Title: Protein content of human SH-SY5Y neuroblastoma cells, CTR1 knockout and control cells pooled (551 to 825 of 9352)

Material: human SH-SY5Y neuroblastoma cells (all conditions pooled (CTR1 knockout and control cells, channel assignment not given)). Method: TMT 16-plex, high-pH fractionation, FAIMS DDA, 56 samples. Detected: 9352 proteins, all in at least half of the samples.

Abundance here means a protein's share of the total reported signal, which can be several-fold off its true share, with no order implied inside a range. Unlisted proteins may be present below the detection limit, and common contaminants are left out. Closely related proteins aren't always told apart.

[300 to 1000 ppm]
gene,protein id,protein
ABCB1,P08183,ATP-dependent translocase ABCB1
ABCD3,P28288,ATP-binding cassette sub-family D member 3
ACADVL,P49748,"Very long-chain specific acyl-CoA dehydrogenase, mitochondrial"
ACO2,Q99798,"Aconitate hydratase, mitochondrial"
ACTA2,P62736,"Actin, aortic smooth muscle"
ACTN1,P12814,Alpha-actinin-1
ACTR1A,P61163,Alpha-centractin
ACTR2,P61160,Actin-related protein 2
ADNP,Q9H2P0,Activity-dependent neuroprotector homeobox protein
AFG3L2,Q9Y4W6,Mitochondrial inner membrane m-AAA protease component AFG3L2
AGL,P35573,Glycogen debranching enzyme
AK2,P54819,"Adenylate kinase 2, mitochondrial"
AKR1A1,P14550,Aldo-keto reductase family 1 member A1
ANK2,Q01484,Ankyrin-2
AP1G1,O43747,AP-1 complex subunit gamma-1
AP3D1,O14617,AP-3 complex subunit delta-1
APMAP,Q9HDC9,Adipocyte plasma membrane-associated protein
ARHGEF2,Q92974,Rho guanine nucleotide exchange factor 2
ARID1A,O14497,AT-rich interactive domain-containing protein 1A
ARPC1A,Q92747,Actin-related protein 2/3 complex subunit 1A
ATP5F1C,P36542,"ATP synthase F(1) complex subunit gamma, mitochondrial"
ATXN2L,Q8WWM7,Ataxin-2-like protein
BIRC6,Q9NR09,Dual E2 ubiquitin-conjugating enzyme/E3 ubiquitin-protein ligase BIRC6
BMS1,Q14692,Ribosome biogenesis protein BMS1 homolog
BPTF,Q12830,Nucleosome-remodeling factor subunit BPTF
CACYBP,Q9HB71,Calcyclin-binding protein
CAPN1,P07384,Calpain-1 catalytic subunit
CAPZB,P47756,F-actin-capping protein subunit beta
CBSL,P0DN79,Cystathionine beta-synthase-like protein
CDC73,Q6P1J9,Parafibromin
CDK1,P06493,Cyclin-dependent kinase 1
CDK11B,P21127,Cyclin-dependent kinase 11B
CEBPZ,Q03701,CCAAT/enhancer-binding protein zeta
CELF1,Q92879,CUGBP Elav-like family member 1
CLTA,P09496,Clathrin light chain A
CNP,P09543,"2',3'-cyclic-nucleotide 3'-phosphodiesterase"
CORO1B,Q9BR76,Coronin-1B
CPD,O75976,Carboxypeptidase D
CPNE3,O75131,Copine-3
CPSF1,Q10570,Cleavage and polyadenylation specificity factor subunit 1
CRNKL1,Q9BZJ0,Crooked neck-like protein 1
CTNNB1,P35222,Catenin beta-1
CTPS1,P17812,CTP synthase 1
CTSD,P07339,Cathepsin D
CUL3,Q13618,Cullin-3
CUL5,Q93034,Cullin-5
CYCS,P99999,Cytochrome c
CYFIP1,Q7L576,Cytoplasmic FMR1-interacting protein 1
DBH,P09172,Dopamine beta-hydroxylase
DCTN2,Q13561,Dynactin subunit 2
DDX27,Q96GQ7,Probable ATP-dependent RNA helicase DDX27
DEK,P35659,Protein DEK
DIDO1,Q9BTC0,Death-inducer obliterator 1
DKC1,O60832,H/ACA ribonucleoprotein complex subunit DKC1
DNAJA1,P31689,DnaJ homolog subfamily A member 1
DNAJB1,P25685,DnaJ homolog subfamily B member 1
DNAJC13,O75165,DnaJ homolog subfamily C member 13
DPP3,Q9NY33,Dipeptidyl peptidase 3
DPYSL5,Q9BPU6,Dihydropyrimidinase-related protein 5
DYNC1LI1,Q9Y6G9,Cytoplasmic dynein 1 light intermediate chain 1
ECHS1,P30084,"Enoyl-CoA hydratase, mitochondrial"
EEF1B2,P24534,Elongation factor 1-beta
EIF2A,Q9BY44,Eukaryotic translation initiation factor 2A
EIF2S3,P41091,Eukaryotic translation initiation factor 2 subunit 3
EIF3D,O15371,Eukaryotic translation initiation factor 3 subunit D
EIF4G3,O43432,Eukaryotic translation initiation factor 4 gamma 3
ENAH,Q8N8S7,Protein enabled homolog
ERP29,P30040,Endoplasmic reticulum resident protein 29
ETF1,P62495,Eukaryotic peptide chain release factor subunit 1
EXOSC10,Q01780,Exosome complex component 10
FANCI,Q9NVI1,Fanconi anemia group I protein
FARSB,Q9NSD9,Phenylalanine--tRNA ligase beta subunit
FBL,P22087,rRNA 2'-O-methyltransferase fibrillarin
FTSJ3,Q8IY81,pre-rRNA 2'-O-ribose RNA methyltransferase FTSJ3
FXR1,P51114,RNA-binding protein FXR1
GAPVD1,Q14C86,GTPase-activating protein and VPS9 domain-containing protein 1
GEMIN5,Q8TEQ6,Gem-associated protein 5
GFM1,Q96RP9,"Elongation factor G, mitochondrial"
GLOD4,Q9HC38,Glyoxalase domain-containing protein 4
GLRX3,O76003,Glutaredoxin-3
GLUD1,P00367,"Glutamate dehydrogenase 1, mitochondrial"
GSTO1,P78417,Glutathione S-transferase omega-1
GTPBP4,Q9BZE4,GTP-binding protein 4
HADH,Q16836,"Hydroxyacyl-coenzyme A dehydrogenase, mitochondrial"
HDAC2,Q92769,Histone deacetylase 2
HNRNPAB,Q99729,Heterogeneous nuclear ribonucleoprotein A/B
HNRNPUL1,Q9BUJ2,Heterogeneous nuclear ribonucleoprotein U-like protein 1
HSD17B10,Q99714,3-hydroxyacyl-CoA dehydrogenase type-2
HSPA4L,O95757,Heat shock 70 kDa protein 4L
ITPR1,Q14643,"Inositol 1,4,5-trisphosphate-gated calcium channel ITPR1"
KDM1A,O60341,Lysine-specific histone demethylase 1A
KIF11,P52732,Kinesin-like protein KIF11
KIF2A,O00139,Kinesin-like protein KIF2A
LAMB1,P07942,Laminin subunit beta-1
LETM1,O95202,Mitochondrial proton/calcium exchanger protein
LIG3,P49916,DNA ligase 3
LRP1,Q07954,Prolow-density lipoprotein receptor-related protein 1
MAT2A,P31153,S-adenosylmethionine synthase isoform type-2
ME2,P23368,"NAD-dependent malic enzyme, mitochondrial"
MIA3,Q5JRA6,Transport and Golgi organization protein 1 homolog
MRE11,P49959,Double-strand break repair protein MRE11
MTPN,P58546,Myotrophin
MYL12B,O14950,Myosin regulatory light chain 12B
MYO6,Q9UM54,Unconventional myosin-VI
MYO9B,Q13459,Unconventional myosin-IXb
NCAPG,Q9BPX3,Condensin complex subunit 3
NME1,P15531,Nucleoside diphosphate kinase A
NOC2L,Q9Y3T9,Nucleolar complex protein 2 homolog
NOC3L,Q8WTT2,Nucleolar complex protein 3 homolog
NOP2,P46087,28S rRNA (cytosine(4447)-C(5))-methyltransferase
NUCKS1,Q9H1E3,Nuclear ubiquitous casein and cyclin-dependent kinase substrate 1
NUP133,Q8WUM0,Nuclear pore complex protein Nup133
NUP155,O75694,Nuclear pore complex protein Nup155
NUP160,Q12769,Nuclear pore complex protein Nup160
NUP214,P35658,Nuclear pore complex protein Nup214
OAT,P04181,"Ornithine aminotransferase, mitochondrial"
OPA1,O60313,"Dynamin-like GTPase OPA1, mitochondrial"
OXSR1,O95747,Serine/threonine-protein kinase OSR1
PABPC4,Q13310,Polyadenylate-binding protein 4
PARK7,Q99497,Parkinson disease protein 7
PES1,O00541,Pescadillo homolog
PFKP,Q01813,"ATP-dependent 6-phosphofructokinase, platelet type"
PGAM1,P18669,Phosphoglycerate mutase 1
PGM2,Q96G03,Phosphopentomutase
PHIP,Q8WWQ0,PH-interacting protein
PLCG1,P19174,"1-phosphatidylinositol 4,5-bisphosphate phosphodiesterase gamma-1"
PLS3,P13797,Plastin-3
PNN,Q9H307,Pinin
POR,P16435,NADPH--cytochrome P450 reductase
PPA1,Q15181,Inorganic pyrophosphatase
PPA2,Q9H2U2,"Inorganic pyrophosphatase 2, mitochondrial"
PPP2CB,P62714,Serine/threonine-protein phosphatase 2A catalytic subunit beta isoform
PRDX3,P30048,"Thioredoxin-dependent peroxide reductase, mitochondrial"
PRPF19,Q9UMS4,Pre-mRNA-processing factor 19
PRPF40A,O75400,Pre-mRNA-processing factor 40 homolog A
PSMA3,P25788,Proteasome subunit alpha type-3
PSMA4,P25789,Proteasome subunit alpha type-4
PSMA6,P60900,Proteasome subunit alpha type-6
PSMB7,Q99436,Proteasome subunit beta type-7
PSMC4,P43686,26S proteasome regulatory subunit 6B
PSMC6,P62333,26S proteasome regulatory subunit 10B
PSMD4,P55036,26S proteasome non-ATPase regulatory subunit 4
PSME1,Q06323,Proteasome activator complex subunit 1
PSME3,P61289,Proteasome activator complex subunit 3
PTGES3,Q15185,Prostaglandin E synthase 3
PTK7,Q13308,Inactive tyrosine-protein kinase 7
PTPN11,Q06124,Tyrosine-protein phosphatase non-receptor type 11
RAB11B,Q15907,Ras-related protein Rab-11B
RAB3GAP2,Q9H2M9,Rab3 GTPase-activating protein non-catalytic subunit
RAB7A,P51149,Ras-related protein Rab-7a
RAD23A,P54725,UV excision repair protein RAD23 homolog A
RANBP1,P43487,Ran-specific GTPase-activating protein
RB1,P06400,Retinoblastoma-associated protein
RBM12B,Q8IXT5,RNA-binding protein 12B
RBM39,Q14498,RNA-binding protein 39
RBM4B,Q9BQ04,RNA-binding protein 4B
RBP1,P09455,Retinol-binding protein 1
RO60,P10155,RNA-binding protein RO60
ROCK2,O75116,Rho-associated protein kinase 2
RPL11,P62913,Large ribosomal subunit protein uL5
RPL13A,P40429,Large ribosomal subunit protein uL13
RPL17,P18621,Large ribosomal subunit protein uL22
RPL19,P84098,Large ribosomal subunit protein eL19
RPL21,P46778,Large ribosomal subunit protein eL21
RPL23A,P62750,Large ribosomal subunit protein uL23
RPL28,P46779,Large ribosomal subunit protein eL28
RPL30,P62888,Large ribosomal subunit protein eL30
RPL36A,P83881,Large ribosomal subunit protein eL42
RPS6KA3,P51812,Ribosomal protein S6 kinase alpha-3
RSL1D1,O76021,Ribosomal L1 domain-containing protein 1
RTRAF,Q9Y224,"RNA transcription, translation and transport factor protein"
SACM1L,Q9NTJ5,Phosphatidylinositol-3-phosphatase SAC1
SAFB,Q15424,Scaffold attachment factor B1
SARS1,P49591,"Serine--tRNA ligase, cytoplasmic"
SEC23B,Q15437,Protein transport protein Sec23B
SEC24C,P53992,Protein transport protein Sec24C
SEPTIN2,Q15019,Septin-2
SERPINH1,P50454,Serpin H1
SIN3A,Q96ST3,Paired amphipathic helix protein Sin3a
SKIC3,Q6PGP7,Superkiller complex protein 3
SLC25A24,Q6NUK1,Mitochondrial adenyl nucleotide antiporter SLC25A24
SLTM,Q9NWH9,SAFB-like transcription modulator
SMARCA1,P28370,SWI/SNF-related matrix-associated actin-dependent regulator of chromatin subfamily A member 1
SMARCAD1,Q9H4L7,SWI/SNF-related matrix-associated actin-dependent regulator of chromatin subfamily A containing DEAD/H box 1
SMARCC2,Q8TAQ2,SWI/SNF complex subunit SMARCC2
SMS,P52788,Spermine synthase
SON,P18583,Protein SON
SPTBN2,O15020,"Spectrin beta chain, non-erythrocytic 2"
SRP14,P37108,Signal recognition particle 14 kDa protein
SRP68,Q9UHB9,Signal recognition particle subunit SRP68
SRP72,O76094,Signal recognition particle subunit SRP72
SRPRA,P08240,Signal recognition particle receptor subunit alpha
SRSF7,Q16629,Serine/arginine-rich splicing factor 7
SUGP2,Q8IX01,SURP and G-patch domain-containing protein 2
SUPT5H,O00267,Transcription elongation factor SPT5
TBCA,O75347,Tubulin-specific chaperone A
TES,Q9UGI8,Testin
THOC2,Q8NI27,THO complex subunit 2
THOP1,P52888,Thimet oligopeptidase
THUMPD1,Q9NXG2,THUMP domain-containing protein 1
TIMM44,O43615,Mitochondrial import inner membrane translocase subunit TIM44
TMPO,P42166,"Lamina-associated polypeptide 2, isoform alpha"
TRA2B,P62995,Transformer-2 protein homolog beta
TRIP12,Q14669,E3 ubiquitin-protein ligase TRIP12
TRMT10C,Q7L0Y3,tRNA methyltransferase 10 homolog C
TWF2,Q6IBS0,Twinfilin-2
U2AF2,P26368,Splicing factor U2AF 65 kDa subunit
U2SURP,O15042,U2 snRNP-associated SURP motif-containing protein
UBR5,O95071,E3 ubiquitin-protein ligase UBR5
UNC45A,Q9H3U1,Protein unc-45 homolog A
USP11,P51784,Ubiquitin carboxyl-terminal hydrolase 11
VWA8,A3KMH1,von Willebrand factor A domain-containing protein 8
WARS1,P23381,"Tryptophan--tRNA ligase, cytoplasmic"
WDHD1,O75717,WD repeat and HMG-box DNA-binding protein 1
WDR3,Q9UNX4,WD repeat-containing protein 3
XAB2,Q9HCS7,Pre-mRNA-splicing factor SYF1
XPNPEP1,Q9NQW7,Xaa-Pro aminopeptidase 1
XPO7,Q9UIA9,Exportin-7
XPOT,O43592,Exportin-T
XRN2,Q9H0D6,5'-3' exoribonuclease 2
YBX1,P67809,Y-box-binding protein 1
YLPM1,P49750,YLP motif-containing protein 1
YWHAH,Q04917,14-3-3 protein eta
ZNF638,Q14966,Zinc finger protein 638

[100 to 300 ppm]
gene,accession,name
AKAP9,Q99996,A-kinase anchor protein 9
ALDH6A1,Q02252,"Methylmalonate-semialdehyde/malonate-semialdehyde dehydrogenase [acylating], mitochondrial"
AMPD2,Q01433,AMP deaminase 2
ANP32A,P39687,Acidic leucine-rich nuclear phosphoprotein 32 family member A
AP1B1,Q10567,AP-1 complex subunit beta-1
ASCC3,Q8N3C0,Activating signal cointegrator 1 complex subunit 3
ATRX,P46100,Transcriptional regulator ATRX
ATXN10,Q9UBB4,Ataxin-10
CARS1,P49589,"Cysteine--tRNA ligase, cytoplasmic"
CDC5L,Q99459,Cell division cycle 5-like protein
CHAMP1,Q96JM3,Chromosome alignment-maintaining phosphoprotein 1
CHORDC1,Q9UHD1,Cysteine and histidine-rich domain-containing protein 1
CLUH,O75153,Clustered mitochondria protein homolog
COPG2,Q9UBF2,Coatomer subunit gamma-2
CPT1A,P50416,"Carnitine O-palmitoyltransferase 1, liver isoform"
CTNNBL1,Q8WYA6,Beta-catenin-like protein 1
CTR9,Q6PD62,RNA polymerase-associated protein CTR9 homolog
DHX36,Q9H2U1,ATP-dependent DNA/RNA helicase DHX36
DLST,P36957,"Dihydrolipoyllysine-residue succinyltransferase component of 2-oxoglutarate dehydrogenase complex, mitochondrial"
EIF3F,O00303,Eukaryotic translation initiation factor 3 subunit F
EPB41,P11171,Protein 4.1
ESYT1,Q9BSJ8,Extended synaptotagmin-1
GOLGA4,Q13439,Golgin subfamily A member 4
GOT1,P17174,"Aspartate aminotransferase, cytoplasmic"
KNTC1,P50748,Kinetochore-associated protein 1
LIG1,P18858,DNA ligase 1
MARCKS,P29966,Myristoylated alanine-rich C-kinase substrate
MTA1,Q13330,Metastasis-associated protein MTA1
MYO1C,O00159,Unconventional myosin-Ic
NAMPT,P43490,Nicotinamide phosphoribosyltransferase
NUP98,P52948,Nuclear pore complex protein Nup98-Nup96
PAFAH1B1,P43034,Platelet-activating factor acetylhydrolase IB subunit beta
PIR,O00625,Pirin
POLA1,P09884,DNA polymerase alpha catalytic subunit
PRDX5,P30044,"Peroxiredoxin-5, mitochondrial"
PRPS1,P60891,Ribose-phosphate pyrophosphokinase 1
PSAT1,Q9Y617,Phosphoserine aminotransferase
RNF20,Q5VTR2,E3 ubiquitin-protein ligase BRE1A
RPL18A,Q02543,Large ribosomal subunit protein eL20
RPS23,P62266,Small ribosomal subunit protein uS12
SCARB2,Q14108,Lysosome membrane protein 2
SEC23IP,Q9Y6Y8,SEC23-interacting protein
SNW1,Q13573,SNW domain-containing protein 1
SRSF4,Q08170,Serine/arginine-rich splicing factor 4
STAT1,P42224,Signal transducer and activator of transcription 1-alpha/beta
TSR1,Q2NL82,Pre-rRNA-processing protein TSR1 homolog
UBAP2L,Q14157,Ubiquitin-associated protein 2-like
UBE2O,Q9C0C9,(E3-independent) E2 ubiquitin-conjugating enzyme
UBE2V1,Q13404,Ubiquitin-conjugating enzyme E2 variant 1
ZC3HAV1,Q7Z2W4,Zinc finger CCCH-type antiviral protein 1
ZMYM2,Q9UBW7,Zinc finger MYM-type protein 2